Title: TCDM_02626 – Uncharacterized protein in Trypanosoma cruzi

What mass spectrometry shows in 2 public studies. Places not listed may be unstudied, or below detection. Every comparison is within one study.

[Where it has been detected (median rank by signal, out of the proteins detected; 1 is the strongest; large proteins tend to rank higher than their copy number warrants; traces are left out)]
• cultured cells | rank 1500 of 3700 (1 study)
• cultured cells (Trypanosoma cruzi with Rattus norvegicus) | rank 1900 of 3100 (1 study)

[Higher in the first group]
• Trypanosoma cruzi Sylvio X10 amastigotes purified from infected H9-C2 cardiomyocyte cultures vs Trypanosoma cruzi Sylvio X10 epimastigotes from axenic culture; amastigotes vs epimastigotes: 3.2× (n=4)